ADAP1 – ArfGAP with dual PH domains 1 in Macaca fascicularis

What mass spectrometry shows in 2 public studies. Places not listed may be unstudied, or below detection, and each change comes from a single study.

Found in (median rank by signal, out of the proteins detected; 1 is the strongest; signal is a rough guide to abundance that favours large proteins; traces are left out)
spinal cord — rank 1100 of 5200 (1 study)
cerebral cortex — rank 1300 of 5300 (1 study)

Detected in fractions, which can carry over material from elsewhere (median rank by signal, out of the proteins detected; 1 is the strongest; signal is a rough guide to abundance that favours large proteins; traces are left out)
cerebral cortex, synaptosomes — rank 1900 of 7900 (1 study)